# LRK10L-1.4, LEAF RUST 10 DISEASE-RESISTANCE LOCUS RECEPTOR-LIKE PROTEIN KINASE-like 1.4, Arabidopsis thaliana

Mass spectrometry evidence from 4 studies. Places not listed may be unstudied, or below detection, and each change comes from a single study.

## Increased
- leaves of mature rosette of Arabidopsis thaliana | ciaf1-1 mutant vs wild type Col-0 | 1.6-fold (n=2)
- leaves of 28-day-old Arabidopsis thaliana plants | pNHP1 line vs wild type | 3.9-fold (n=3)
- leaves of 28-day-old Arabidopsis thaliana plants | pNHP2 line vs wild type | 5.2-fold (n=3)
- 12-day-old Arabidopsis thaliana seedlings | snap33-1 mutant vs wild type | 4.5-fold (n=3)
- Arabidopsis thaliana plants | nitrogen starvation vs control with nitrogen, in atg8 nine-gene mutant | 1.5-fold (n=4)